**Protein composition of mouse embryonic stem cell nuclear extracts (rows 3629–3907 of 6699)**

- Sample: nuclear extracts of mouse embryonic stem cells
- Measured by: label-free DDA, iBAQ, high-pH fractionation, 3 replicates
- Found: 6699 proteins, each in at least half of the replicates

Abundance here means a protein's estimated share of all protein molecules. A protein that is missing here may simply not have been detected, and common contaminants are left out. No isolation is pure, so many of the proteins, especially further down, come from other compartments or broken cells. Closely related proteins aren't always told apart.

| Rank | Symbol | Protein name | Abundance (ppm) | Detected in | Known location |
| --- | --- | --- | --- | --- | --- |
| 3629 | Vps33a | Vacuolar protein sorting-associated protein 33A | 9.5 | 3/3 | cytoplasmic vesicle and late endosome membrane |
| 3630 | Cemip2 | Cell surface hyaluronidase | 9.4 | 3/3 | cell membrane |
| 3631 | Golm1 | Golgi membrane protein 1 | 9.4 | 3/3 | Golgi |
| 3632 | Nck1 | SH2/SH3 adapter protein Nck1 | 9.4 | 3/3 | cytoplasm and endoplasmic reticulum |
| 3633 | Gabpb2 | GA-binding protein subunit beta-2 | 9.4 | 3/3 | nucleus |
| 3634 | Camkv | CaM kinase-like vesicle-associated protein | 9.4 | 3/3 | cell membrane and cytoplasmic vesicle membrane |
| 3635 | Smg9 | Nonsense-mediated mRNA decay factor SMG9 | 9.4 | 3/3 |  |
| 3636 | Ergic3 | Endoplasmic reticulum-Golgi intermediate compartment protein 3 | 9.4 | 3/3 | endoplasmic reticulum and Golgi |
| 3637 | Lmtk2 | Serine/threonine-protein kinase LMTK2 | 9.3 | 3/3 | membrane |
| 3638 | Dars2 | Aspartate--tRNA ligase, mitochondrial | 9.3 | 3/3 | mitochondrion |
| 3639 | Grk2 | Beta-adrenergic receptor kinase 1 | 9.3 | 3/3 | cytoplasm and cell membrane |
| 3640 | Gpn3 | GPN-loop GTPase 3 | 9.3 | 3/3 |  |
| 3641 | Tyms | Thymidylate synthase | 9.3 | 3/3 | nucleus and cytoplasm |
| 3642 | Swi5 | DNA repair protein SWI5 homolog | 9.3 | 3/3 | nucleus |
| 3643 | Copg2 | Coatomer subunit gamma-2 | 9.3 | 3/3 | cytoplasm and cytosol |
| 3644 | Arl1 | ADP-ribosylation factor-like protein 1 | 9.3 | 3/3 | Golgi and membrane |
| 3645 | Fastkd5 | FAST kinase domain-containing protein 5, mitochondrial | 9.3 | 3/3 | mitochondrion |
| 3646 | Cenpe | Kinesin-like protein | 9.3 | 3/3 |  |
| 3647 | Map2k1 | Dual specificity mitogen-activated protein kinase kinase 1 | 9.3 | 3/3 | cytoplasm and cytoskeleton |
| 3648 | Dsp | Desmoplakin | 9.2 | 3/3 | cell junction and desmosome |
| 3649 | Cnp | 2',3'-cyclic-nucleotide 3'-phosphodiesterase | 9.2 | 3/3 | membrane and melanosome |
| 3650 | Exoc2 | Exocyst complex component 2 | 9.2 | 3/3 | midbody and midbody ring |
| 3651 | Heatr3 | HEAT repeat-containing protein 3 | 9.2 | 3/3 |  |
| 3652 | Tmem120a | Transmembrane protein 120A | 9.2 | 3/3 | cell membrane and nucleus |
| 3653 | Ring1 | E3 ubiquitin-protein ligase RING1 | 9.2 | 3/3 | nucleus |
| 3654 | Ctc1 | CST complex subunit CTC1 | 9.2 | 3/3 | nucleus and chromosome |
| 3655 | Zfp640 |  | 9.2 | 3/3 |  |
| 3656 | Vps4b | Vacuolar protein sorting-associated protein 4B | 9.2 | 3/3 | late endosome membrane |
| 3657 | Ube2e3 | Ubiquitin-conjugating enzyme E2 E3 | 9.2 | 3/3 | nucleus and cytoplasm |
| 3658 | Septin6 | Septin-6 | 9.2 | 2/3 | cytoplasm and cytoskeleton |
| 3659 | Taf12 | Transcription initiation factor TFIID subunit 12 | 9.2 | 3/3 | nucleus |
| 3660 | Evl | Ena/VASP-like protein | 9.1 | 3/3 | cytoplasm and cytoskeleton |
| 3661 | Agfg2 | Arf-GAP domain and FG repeat-containing protein 2 | 9.1 | 3/3 |  |
| 3662 | Pcbp4 | Poly(rC)-binding protein 4 | 9.1 | 3/3 | cytoplasm |
| 3663 | Kdm1b | Lysine-specific histone demethylase 1B | 9.1 | 3/3 | nucleus and chromosome |
| 3664 | Ckap2l | Cytoskeleton-associated protein 2-like | 9.1 | 3/3 | cytoplasm and cytoskeleton |
| 3665 | Szrd1 | SUZ RNA-binding domain-containing | 9.1 | 3/3 |  |
| 3666 | Reep3 | Receptor expression-enhancing protein 3 | 9.1 | 3/3 | endoplasmic reticulum |
| 3667 | Tfg | TFG protein | 9.1 | 3/3 |  |
| 3668 | Tyw1 | S-adenosyl-L-methionine-dependent tRNA 4-demethylwyosine synthase TYW1 | 9 | 3/3 |  |
| 3669 | Gli2 | Zinc finger protein GLI2 | 9 | 3/3 | nucleus and cytoplasm |
| 3670 | Arf5 | ADP-ribosylation factor 5 | 9 | 3/3 | Golgi and cytoplasm |
| 3671 | Mynn | Myoneurin | 9 | 3/3 | nucleus |
| 3672 | Ddx19b | RNA helicase | 9 | 3/3 |  |
| 3673 | Pole | DNA polymerase epsilon catalytic subunit A | 9 | 3/3 | nucleus |
| 3674 | Ss18l1 | Calcium-responsive transactivator | 9 | 2/3 | nucleus and chromosome |
| 3675 | Fkbp10 | Peptidyl-prolyl cis-trans isomerase FKBP10 | 9 | 3/3 | endoplasmic reticulum |
| 3676 | Slc12a2 | Solute carrier family 12 member 2 | 9 | 3/3 | basolateral cell membrane |
| 3677 | Erp29 | Endoplasmic reticulum resident protein 29 | 9 | 3/3 | endoplasmic reticulum and melanosome |
| 3678 | Dvl2 | Segment polarity protein dishevelled homolog DVL-2 | 9 | 3/3 | cell membrane and cytoplasm |
| 3679 | Engase | Cytosolic endo-beta-N-acetylglucosaminidase | 9 | 3/3 | cytoplasm and cytosol |
| 3680 | Cdk7 | Cyclin-dependent kinase 7 | 9 | 3/3 | nucleus and cytoplasm |
| 3681 | Ttc5 | Tetratricopeptide repeat protein 5 | 9 | 3/3 | nucleus and cytoplasm |
| 3682 | Poc1a | POC1 centriolar protein homolog A | 8.9 | 3/3 | cytoplasm and cytoskeleton |
| 3683 | Cdk5rap1 | Mitochondrial tRNA methylthiotransferase CDK5RAP1 | 8.9 | 3/3 | mitochondrion |
| 3684 | Pdcd4 | Programmed cell death protein 4 | 8.9 | 3/3 | nucleus and cytoplasm |
| 3685 | Rad23a | UV excision repair protein RAD23 homolog A | 8.9 | 3/3 | nucleus |
| 3686 | Slc25a40 | Mitochondrial glutathione transporter SLC25A40 | 8.9 | 3/3 | mitochondrion |
| 3687 | Capn5 | Calpain-5 | 8.9 | 3/3 |  |
| 3688 | Etv6 | Transcription factor ETV6 | 8.9 | 3/3 | nucleus |
| 3689 | Ctnnal1 | Alpha-catulin | 8.9 | 3/3 | cytoplasm and cytoskeleton |
| 3690 | Raph1 | Ras association (RalGDS/AF-6) and pleckstrin homology domains 1 | 8.8 | 3/3 |  |
| 3691 | Gtf3c6 | General transcription factor 3C polypeptide 6 | 8.8 | 3/3 | nucleus |
| 3692 | Elf1 | ETS-related transcription factor Elf-1 | 8.8 | 3/3 | nucleus |
| 3693 | Ptpmt1 | Phosphatidylglycerophosphatase and protein-tyrosine phosphatase 1 | 8.8 | 3/3 | mitochondrion |
| 3694 | Ykt6 | Synaptobrevin homolog YKT6 | 8.8 | 3/3 | cytoplasm and cytosol |
| 3695 | Gab1 | GRB2-associated-binding protein 1 | 8.8 | 3/3 |  |
| 3696 | Rnh1 | Ribonuclease inhibitor | 8.8 | 3/3 | cytoplasm and nucleus |
| 3697 | Exo1 | Exonuclease 1 | 8.8 | 3/3 | nucleus |
| 3698 | Ube2g2 | Ubiquitin-conjugating enzyme E2 G2 | 8.8 | 2/3 | endoplasmic reticulum and lipid droplet |
| 3699 | Ccnh | Cyclin-H | 8.8 | 3/3 | nucleus |
| 3700 | Fhl1 | Four and a half LIM domains protein 1 | 8.8 | 3/3 | cytoplasm and nucleus |
| 3701 | Tro | Melanoma-associated antigen D1 | 8.8 | 3/3 |  |
| 3702 | Ube2j2 | Ubiquitin-conjugating enzyme E2 J2 | 8.8 | 3/3 | endoplasmic reticulum |
| 3703 | Exd2 | Exonuclease 3'-5' domain-containing protein 2 | 8.8 | 3/3 | mitochondrion and nucleus |
| 3704 | Slbp | Histone RNA hairpin-binding protein | 8.7 | 3/3 | cytoplasm and nucleus |
| 3705 | Nudcd2 | NudC domain-containing protein 2 | 8.7 | 3/3 | chromosome and centromere |
| 3706 | Pmm1 | Phosphomannomutase 1 | 8.7 | 3/3 | cytoplasm |
| 3707 | Tubgcp3 | Gamma-tubulin complex component 3 | 8.7 | 3/3 | cytoplasm and cytoskeleton |
| 3708 | Arhgap19 | Rho GTPase-activating protein 19 | 8.7 | 3/3 |  |
| 3709 | Sh3pxd2b | SH3 and PX domain-containing protein 2B | 8.7 | 3/3 | cytoplasm and cell projection |
| 3710 | Mllt1 | Btk-PH-domain binding protein | 8.7 | 3/3 |  |
| 3711 | Snap29 | Synaptosomal-associated protein 29 | 8.7 | 3/3 | cytoplasm and Golgi |
| 3712 | Pced1b | PC-esterase domain-containing protein 1B | 8.7 | 3/3 |  |
| 3713 | Zbtb8a | Zinc finger and BTB domain-containing protein 8A | 8.7 | 3/3 | nucleus |
| 3714 | Nsd2 | Histone-lysine N-methyltransferase NSD2 | 8.7 | 3/3 | nucleus and chromosome |
| 3715 | Gen1 | Flap endonuclease GEN homolog 1 | 8.7 | 3/3 | nucleus |
| 3716 | Praf2 | PRA1 family protein 2 | 8.6 | 2/3 | endosome membrane |
| 3717 | Tpd52 | Tumor protein D52 | 8.6 | 2/3 |  |
| 3718 | Sox13 | Transcription factor SOX-13 | 8.6 | 3/3 | nucleus and cytoplasm |
| 3719 | Pbdc1 | Protein PBDC1 | 8.6 | 3/3 |  |
| 3720 | Gtf2ird1 | General transcription factor II-I repeat domain-containing protein 1 | 8.6 | 3/3 | nucleus |
| 3721 | Vta1 | Vacuolar protein sorting-associated protein VTA1 homolog | 8.6 | 3/3 | cytoplasm and endosome membrane |
| 3722 | Fbxw11 | F-box/WD repeat-containing protein 11 | 8.6 | 3/3 | cytoplasm and nucleus |
| 3723 | Mtss1 | Protein MTSS 1 | 8.6 | 3/3 | cytoplasm and cytoskeleton |
| 3724 | Exoc8 | Exocyst complex component 8 | 8.6 | 3/3 | cytoplasm and perinuclear region |
| 3725 | Tnpo3 | Transportin-3 | 8.6 | 3/3 | nucleus and cytoplasm |
| 3726 | Fgd1 | FYVE, RhoGEF and PH domain-containing protein 1 | 8.6 | 3/3 | cytoplasm and cell projection |
| 3727 | Cdk17 | Cyclin-dependent kinase 17 | 8.6 | 3/3 |  |
| 3728 | Nsd3 | Histone-lysine N-methyltransferase NSD3 | 8.6 | 3/3 | nucleus and chromosome |
| 3729 | Pcgf1 | Polycomb group RING finger protein 1 | 8.6 | 3/3 | nucleus |
| 3730 | Fdps | Farnesyl pyrophosphate synthase | 8.6 | 3/3 | cytoplasm |
| 3731 | Alg13 | UDP-N-acetylglucosamine transferase subunit ALG13 | 8.6 | 3/3 | endoplasmic reticulum |
| 3732 | Zfc3h1 | Zinc finger, C3H1-type containing | 8.6 | 3/3 |  |
| 3733 | Arhgef7 | Rho guanine nucleotide exchange factor 7 | 8.5 | 3/3 | cell junction and focal adhesion |
| 3734 | Gpx1 | Glutathione peroxidase 1 | 8.5 | 3/3 | cytoplasm and mitochondrion |
| 3735 | Chd8 |  | 8.5 | 3/3 |  |
| 3736 | Uxs1 | UDP-glucuronic acid decarboxylase 1 | 8.5 | 3/3 | Golgi |
| 3737 | Prps1 | Ribose-phosphate pyrophosphokinase 1 | 8.5 | 3/3 |  |
| 3738 | Ercc1 | DNA excision repair protein ERCC-1 | 8.5 | 3/3 | nucleus |
| 3739 | Slc1a4 | Neutral amino acid transporter A | 8.5 | 3/3 | membrane and melanosome |
| 3740 | Kras | GTPase KRas | 8.5 | 3/3 | cell membrane and endomembrane system |
| 3741 | Ppat | Amidophosphoribosyltransferase | 8.5 | 3/3 |  |
| 3742 | Man1a2 | Mannosyl-oligosaccharide 1,2-alpha-mannosidase IB | 8.5 | 3/3 | Golgi |
| 3743 | Rab8b | Ras-related protein Rab-8B | 8.5 | 3/3 | cell membrane and cytoplasmic vesicle |
| 3744 | Hsd17b8 | (3R)-3-hydroxyacyl-CoA dehydrogenase | 8.5 | 3/3 | mitochondrion |
| 3745 | Upf3a | UPF3 regulator of nonsense transcripts homolog A (Yeast) | 8.5 | 3/3 |  |
| 3746 | Fads1 | Acyl-CoA (8-3)-desaturase | 8.5 | 3/3 | endoplasmic reticulum and mitochondrion |
| 3747 | Tuba1a | Tubulin alpha-1A chain | 8.4 | 3/3 | cytoplasm and cytoskeleton |
| 3748 | Gmeb2 | Glucocorticoid modulatory element-binding protein 2 | 8.4 | 3/3 | nucleus and cytoplasm |
| 3749 | Cln6 | Ceroid-lipofuscinosis, neuronal 6 | 8.4 | 3/3 |  |
| 3750 | Zdhhc5 | Palmitoyltransferase ZDHHC5 | 8.4 | 3/3 | cell membrane |
| 3751 | Clspn | Claspin | 8.4 | 3/3 | nucleus |
| 3752 | Zfp383 | Zinc finger protein 383 | 8.4 | 3/3 |  |
| 3753 | Ppp4c | Serine/threonine-protein phosphatase 4 catalytic subunit | 8.4 | 3/3 | cytoplasm and nucleus |
| 3754 | Hmox2 | Heme oxygenase 2 | 8.4 | 3/3 | microsome membrane and endoplasmic reticulum |
| 3755 | Palb2 | Partner and localizer of BRCA2 | 8.4 | 3/3 | nucleus |
| 3756 | Fbrs | Probable fibrosin-1 | 8.4 | 3/3 |  |
| 3757 | Naa16 | N-alpha-acetyltransferase 16, NatA auxiliary subunit | 8.4 | 3/3 |  |
| 3758 | Guk1 | Guanylate kinase | 8.3 | 3/3 | photoreceptor inner segment and cytoplasm |
| 3759 | Pkn2 | Serine/threonine-protein kinase N2 | 8.3 | 3/3 | cytoplasm and nucleus |
| 3760 | Bnc2 | Zinc finger protein basonuclin-2 | 8.3 | 3/3 | nucleus |
| 3761 | Pdcd2 | Programmed cell death protein 2 | 8.3 | 3/3 | nucleus |
| 3762 | Commd9 | COMM domain-containing protein 9 | 8.3 | 3/3 | nucleus and cytoplasmic vesicle |
| 3763 | Mios | GATOR2 complex protein MIOS | 8.3 | 3/3 | lysosome |
| 3764 | Apobec3 | DNA dC->dU-editing enzyme APOBEC-3 | 8.3 | 3/3 | cytoplasm |
| 3765 | Cab39 | Calcium-binding protein 39 | 8.3 | 3/3 | cytoplasm |
| 3766 | Mlf2 | Myeloid leukemia factor 2 | 8.3 | 3/3 | cytoplasm and nucleus |
| 3767 | Mus81 | Structure-specific endonuclease subunit MUS81 | 8.3 | 3/3 | nucleus and nucleolus |
| 3768 | Riok2 | Serine/threonine-protein kinase RIO2 | 8.3 | 3/3 | cytoplasm |
| 3769 | Vcf1 | VCP nuclear cofactor family member 1 | 8.3 | 3/3 |  |
| 3770 | Galk1 | Galactokinase | 8.3 | 3/3 |  |
| 3771 | Trh | Pro-thyrotropin-releasing hormone | 8.3 | 3/3 | secreted |
| 3772 | Maged1 | Melanoma-associated antigen D1 | 8.2 | 3/3 | nucleus and cytoplasm |
| 3773 | Slc35b2 | Adenosine 3'-phospho 5'-phosphosulfate transporter 1 | 8.2 | 3/3 | Golgi |
| 3774 | Mgat2 | Alpha-1,6-mannosyl-glycoprotein 2-beta-N-acetylglucosaminyltransferase | 8.2 | 3/3 | Golgi |
| 3775 | Pdcd6ip | Programmed cell death 6-interacting protein | 8.2 | 3/3 | cytoplasm and cytosol |
| 3776 | Smap2 | Stromal membrane-associated protein 2 | 8.2 | 3/3 | cytoplasm |
| 3777 | Ndufaf2 | NADH dehydrogenase [ubiquinone] 1 alpha subcomplex assembly factor 2 | 8.2 | 3/3 | mitochondrion |
| 3778 | Eml4 | Echinoderm microtubule-associated protein-like 4 | 8.2 | 3/3 | cytoplasm and cytoskeleton |
| 3779 | PcgF3 | Polycomb group RING finger protein 3 | 8.2 | 3/3 | nucleus and nucleoplasm |
| 3780 | Pcca | Propionyl-CoA carboxylase alpha chain, mitochondrial | 8.2 | 3/3 | mitochondrion |
| 3781 | Foxj3 | Forkhead box protein J3 | 8.2 | 3/3 | nucleus |
| 3782 | Stx16 | Syntaxin-16 | 8.1 | 3/3 | Golgi |
| 3783 | Yju2b | Probable splicing factor YJU2B | 8.1 | 3/3 | nucleus |
| 3784 | Rabep2 | Rab GTPase-binding effector protein 2 | 8.1 | 3/3 | cytoplasm and early endosome |
| 3785 | Fam204a | Protein FAM204A | 8.1 | 3/3 |  |
| 3786 | Riok1 | Serine/threonine-protein kinase RIO1 | 8.1 | 3/3 | cytoplasm and cytosol |
| 3787 | Skp2 | S-phase kinase-associated protein 2 | 8.1 | 3/3 | cytoplasm and nucleus |
| 3788 | Timeless | Protein timeless homolog | 8.1 | 3/3 | nucleus and chromosome |
| 3789 | Ift20 | Intraflagellar transport protein 20 homolog | 8.1 | 3/3 | Golgi and cytoplasm |
| 3790 | Znf518a | Zinc finger protein 518A | 8.1 | 3/3 | nucleus |
| 3791 | Hdgfl3 | Hepatoma-derived growth factor-related protein 3 | 8.1 | 2/3 | nucleus |
| 3792 | Hsd17b11 | Estradiol 17-beta-dehydrogenase 11 | 8 | 3/3 | endoplasmic reticulum and lipid droplet |
| 3793 | Psmb5 | Proteasome subunit beta type-5 | 8 | 3/3 | cytoplasm and nucleus |
| 3794 | Ubr7 | Putative E3 ubiquitin-protein ligase UBR7 | 8 | 3/3 |  |
| 3795 | Hck | Tyrosine-protein kinase HCK | 8 | 3/3 | cytoplasmic vesicle and secretory vesicle |
| 3796 | Usp9x | Ubiquitin carboxyl-terminal hydrolase 9X | 8 | 3/3 | cytoplasm and cytosol |
| 3797 | Mcrip1 | Mapk-regulated corepressor-interacting protein 1 | 8 | 3/3 | nucleus and cytoplasm |
| 3798 | Esyt1 | Extended synaptotagmin-1 | 8 | 3/3 | endoplasmic reticulum and cell membrane |
| 3799 | Sugp2 | SURP and G-patch domain-containing protein 2 | 8 | 3/3 | nucleus |
| 3800 | Usp22/Usp27x | Ubiquitin carboxyl-terminal hydrolase 22 | 7.9 | 3/3 | nucleus and cytoplasm |
| 3801 | Tipin | TIMELESS-interacting protein | 7.9 | 3/3 | cytoplasm and nucleus |
| 3802 | Polr3a | DNA-directed RNA polymerase | 7.9 | 3/3 |  |
| 3803 | Bnip1 | Vesicle transport protein SEC20 | 7.9 | 3/3 | endoplasmic reticulum and mitochondrion |
| 3804 | Ltn1 | E3 ubiquitin-protein ligase listerin | 7.9 | 3/3 | cytoplasm and cytosol |
| 3805 | Utp14b | U3 small nucleolar RNA-associated protein 14 homolog B | 7.9 | 3/3 | nucleus and nucleolus |
| 3806 | Sh3bp1 | SH3 domain-binding protein 1 | 7.9 | 3/3 | cell projection and cell junction |
| 3807 | Vps18 | Vacuolar protein sorting-associated protein 18 homolog | 7.9 | 3/3 | late endosome membrane and lysosome |
| 3808 | Usp54 | Ubiquitin carboxyl-terminal hydrolase 54 | 7.9 | 3/3 |  |
| 3809 | Cebpb | CCAAT/enhancer-binding protein beta | 7.9 | 3/3 | nucleus and cytoplasm |
| 3810 | Selenos | Selenoprotein S | 7.8 | 3/3 | endoplasmic reticulum and cytoplasm |
| 3811 | Nmral1 | NmrA-like family domain-containing protein 1 | 7.8 | 3/3 | cytoplasm and perinuclear region |
| 3812 | L3mbtl3 | Lethal(3)malignant brain tumor-like protein 3 | 7.8 | 3/3 | nucleus |
| 3813 | Kdm4b | Lysine-specific demethylase 4B | 7.8 | 3/3 | nucleus |
| 3814 | Rock2 | Rho-associated protein kinase 2 | 7.8 | 3/3 | cytoplasm and cell membrane |
| 3815 | Ppp2r2a | Serine/threonine-protein phosphatase 2A 55 kDa regulatory subunit B alpha isoform | 7.8 | 3/3 |  |
| 3816 | Vps33b | Vacuolar protein sorting-associated protein 33B | 7.8 | 3/3 | late endosome membrane and lysosome |
| 3817 | Poll | DNA polymerase lambda | 7.8 | 3/3 | nucleus |
| 3818 | Ptcd1 | Pentatricopeptide repeat-containing protein 1, mitochondrial | 7.8 | 3/3 | mitochondrion |
| 3819 | Mtrfr | Mitochondrial translation release factor in rescue | 7.8 | 3/3 | mitochondrion |
| 3820 | Arf4 | ADP-ribosylation factor 4 | 7.8 | 3/3 | Golgi and membrane |
| 3821 | Zfp334 | Zinc finger protein 334 | 7.7 | 3/3 |  |
| 3822 | Glod4 | Glyoxalase domain-containing protein 4 | 7.7 | 3/3 | mitochondrion |
| 3823 | Myo19 | Unconventional myosin-XIX | 7.7 | 3/3 | mitochondrion and cytoplasm |
| 3824 | Ubxn8 | UBX domain-containing protein 8 | 7.7 | 3/3 | endoplasmic reticulum |
| 3825 | Mettl13 | eEF1A lysine and N-terminal methyltransferase | 7.7 | 3/3 | cytoplasm and nucleus |
| 3826 | Scml2 | Scm polycomb group protein like 2 | 7.7 | 3/3 |  |
| 3827 | Pgls | 6-phosphogluconolactonase | 7.7 | 3/3 | cytoplasm |
| 3828 | Eya3 | Protein phosphatase EYA3 | 7.7 | 3/3 | cytoplasm and nucleus |
| 3829 | Arfrp1 | ADP-ribosylation factor-related protein 1 | 7.7 | 3/3 | Golgi |
| 3830 | Kat2a | Histone acetyltransferase KAT2A | 7.7 | 3/3 | nucleus and chromosome |
| 3831 | P3h1 | Prolyl 3-hydroxylase 1 | 7.7 | 3/3 | endoplasmic reticulum and secreted |
| 3832 | Tdrkh | Tudor and KH domain-containing protein | 7.7 | 3/3 | cytoplasm and mitochondrion |
| 3833 | Ralbp1 | RalA-binding protein 1 | 7.7 | 3/3 | cell membrane and cytoplasm |
| 3834 | Maff | Transcription factor MafF | 7.7 | 3/3 | nucleus |
| 3835 | Dst | Dystonin | 7.7 | 3/3 | cytoplasm and cytoskeleton |
| 3836 | Junb | Transcription factor JunB | 7.7 | 3/3 | nucleus |
| 3837 | Cndp2 | Cytosolic non-specific dipeptidase | 7.7 | 3/3 | cytoplasm |
| 3838 | Tpp1 | Tripeptidyl-peptidase 1 | 7.6 | 3/3 | lysosome and melanosome |
| 3839 | Sars2 | Serine--tRNA ligase, mitochondrial | 7.6 | 3/3 | mitochondrion |
| 3840 | Ticrr | Treslin | 7.6 | 3/3 | nucleus |
| 3841 | Ube2m | NEDD8-conjugating enzyme Ubc12 | 7.6 | 3/3 |  |
| 3842 | Mllt6 | Myeloid/lymphoid or mixed-lineage leukemia; translocated to, 6 | 7.6 | 3/3 |  |
| 3843 | Msantd2 | Myb/SANT-like DNA-binding domain-containing protein 2 | 7.6 | 3/3 |  |
| 3844 | Rexo1 | RNA exonuclease 1 homolog | 7.6 | 3/3 | nucleus |
| 3845 | Slc12a7 | Solute carrier family 12 member 7 | 7.6 | 3/3 | cell membrane |
| 3846 | Gnpnat1 | Glucosamine 6-phosphate N-acetyltransferase | 7.6 | 3/3 | Golgi and endosome membrane |
| 3847 | Gtf2h5 | General transcription factor IIH subunit 5 | 7.6 | 2/3 | nucleus and cytoplasm |
| 3848 | Necap1 | Adaptin ear-binding coat-associated protein 1 | 7.6 | 3/3 | cytoplasmic vesicle and clathrin-coated vesicle membrane |
| 3849 | Abl2 | Tyrosine-protein kinase ABL2 | 7.6 | 3/3 | cytoplasm and cytoskeleton |
| 3850 | Hormad1 | HORMA domain-containing protein 1 | 7.6 | 3/3 | nucleus and chromosome |
| 3851 | Eme1 | Structure-specific endonuclease subunit EME1 | 7.6 | 3/3 | nucleus and nucleolus |
| 3852 | Znf787 | Zinc finger protein 787 | 7.6 | 3/3 | nucleus |
| 3853 | Gatd3 | Glutamine amidotransferase-like class 1 domain-containing protein 3, mitochondrial | 7.6 | 3/3 | mitochondrion |
| 3854 | Taldo1 | Transaldolase | 7.6 | 3/3 | nucleus and cytoplasm |
| 3855 | Vps28 | Vacuolar protein sorting-associated protein 28 homolog | 7.5 | 3/3 | cell membrane and late endosome membrane |
| 3856 | Irgm1 | Immunity-related GTPase family M protein 1 | 7.5 | 3/3 | Golgi and cell membrane |
| 3857 | Tada1 | Transcriptional adapter 1 | 7.5 | 3/3 | nucleus |
| 3858 | Cript | Cysteine-rich PDZ-binding protein | 7.5 | 3/3 | cytoplasm and synapse |
| 3859 | Tp53bp2 | Apoptosis-stimulating of p53 protein 2 | 7.5 | 3/3 | cytoplasm and perinuclear region |
| 3860 | Nemf | Ribosome quality control complex subunit NEMF | 7.5 | 3/3 | cytoplasm and cytosol |
| 3861 | Zfp64 | Zinc finger protein 64 | 7.5 | 3/3 | nucleus |
| 3862 | Rere | Arginine-glutamic acid dipeptide repeats protein | 7.5 | 3/3 | nucleus and pml body |
| 3863 | Taok2 | Serine/threonine-protein kinase TAO2 | 7.5 | 3/3 | cytoplasmic vesicle membrane and cytoplasm |
| 3864 | Cluh | Clustered mitochondria protein homolog | 7.5 | 3/3 | cytoplasm and cytoplasmic granule |
| 3865 | Eps15 | Epidermal growth factor receptor substrate 15 | 7.5 | 3/3 | cytoplasm and cell membrane |
| 3866 | Tmem19 | Transmembrane protein 19 | 7.5 | 3/3 | membrane |
| 3867 | Hras/Nras | GTPase HRas | 7.5 | 3/3 | cell membrane and Golgi |
| 3868 | Fto | Alpha-ketoglutarate-dependent dioxygenase FTO | 7.5 | 3/3 | nucleus and cytoplasm |
| 3869 | Rraga | Ras-related GTP-binding protein A | 7.4 | 3/3 | cytoplasm and nucleus |
| 3870 | Msantd4 | Myb/SANT-like DNA-binding domain-containing protein 4 | 7.4 | 3/3 |  |
| 3871 | Dip2b | Disco-interacting protein 2 homolog B | 7.4 | 3/3 | cell projection and dendrite |
| 3872 | Cenpk | Centromere protein K | 7.4 | 3/3 | nucleus and chromosome |
| 3873 | Cenpi | Centromere protein I | 7.4 | 3/3 | nucleus and chromosome |
| 3874 | Znf592 | Zinc finger protein 592 | 7.4 | 3/3 | nucleus |
| 3875 | Cep135 | Centrosomal protein of 135 kDa | 7.4 | 3/3 | cytoplasm and cytoskeleton |
| 3876 | Eif1ad | Probable RNA-binding protein EIF1AD | 7.4 | 3/3 | nucleus |
| 3877 | Pex12 | Peroxisome assembly protein 12 | 7.4 | 3/3 | peroxisome |
| 3878 | Mtpn | Myotrophin | 7.4 | 3/3 | cytoplasm and nucleus |
| 3879 | Ppp2r5e | Serine/threonine-protein phosphatase 2A 56 kDa regulatory subunit epsilon isoform | 7.4 | 3/3 | cytoplasm |
| 3880 | Tex9 | Testis-expressed protein 9 | 7.4 | 3/3 | cytoplasm and cytoskeleton |
| 3881 | Snx18 | Sorting nexin-18 | 7.4 | 3/3 | endomembrane system and endosome membrane |
| 3882 | Pibf1 | Progesterone immunomodulatory binding factor 1 | 7.4 | 3/3 |  |
| 3883 | Thumpd3 | tRNA (guanine(6)-N(2))-methyltransferase THUMP3 | 7.3 | 3/3 | cytoplasm |
| 3884 | Fndc3a | Fibronectin type-III domain-containing protein 3A | 7.3 | 3/3 | Golgi |
| 3885 | Gpaa1 | GPI-anchor transamidase component GPAA1 | 7.3 | 3/3 | endoplasmic reticulum |
| 3886 | Tmem30a | Cell cycle control protein 50A | 7.3 | 3/3 | membrane and cell membrane |
| 3887 | Pak2 | Serine/threonine-protein kinase PAK 2 | 7.3 | 3/3 | cytoplasm and nucleus |
| 3888 | Zfp42 | Zinc finger protein 42 | 7.3 | 3/3 | nucleus |
| 3889 | Bub1b | Mitotic checkpoint serine/threonine-protein kinase BUB1 beta | 7.3 | 3/3 | cytoplasm and nucleus |
| 3890 | Foxred1 | FAD-dependent oxidoreductase domain-containing protein 1 | 7.3 | 3/3 | mitochondrion |
| 3891 | Tjap1 | Tight junction-associated protein 1 | 7.3 | 3/3 | Golgi and cell junction |
| 3892 | Sptlc1 | Serine palmitoyltransferase 1 | 7.3 | 3/3 | endoplasmic reticulum |
| 3893 | Pprc1 | Peroxisome proliferator-activated receptor gamma coactivator-related protein 1 | 7.3 | 3/3 | nucleus |
| 3894 | Mark3 | MAP/microtubule affinity-regulating kinase 3 | 7.3 | 3/3 | cell membrane and cell projection |
| 3895 | Vps41 | Vacuolar protein sorting-associated protein 41 homolog | 7.3 | 3/3 | endosome membrane and late endosome membrane |
| 3896 | Shroom3 | Protein Shroom3 | 7.3 | 3/3 | cell junction and adherens junction |
| 3897 | Mbd2 | Methyl-CpG-binding domain protein 2 | 7.3 | 3/3 | nucleus and chromosome |
| 3898 | Dnajc25 | DnaJ homolog subfamily C member 25 | 7.3 | 3/3 | membrane |
| 3899 | Ttc14 | Tetratricopeptide repeat protein 14 | 7.2 | 3/3 |  |
| 3900 | Etfdh | Electron transfer flavoprotein-ubiquinone oxidoreductase, mitochondrial | 7.2 | 3/3 | mitochondrion |
| 3901 | Unk | RING finger protein unkempt homolog | 7.2 | 3/3 | cytoplasm |
| 3902 | Ppp1r7 | Protein phosphatase 1 regulatory subunit 7 | 7.2 | 3/3 | nucleus |
| 3903 | Emc10 | ER membrane protein complex subunit 10 | 7.2 | 3/3 | secreted and endoplasmic reticulum |
| 3904 | Gm14401 | Predicted gene 14401 | 7.2 | 3/3 |  |
| 3905 | Cabin1 | Calcineurin-binding protein cabin-1 | 7.2 | 3/3 |  |
| 3906 | Gm3604 | Predicted gene 3604 | 7.2 | 3/3 |  |
| 3907 | Mis18a | Protein Mis18-alpha | 7.2 | 2/3 | nucleus and chromosome |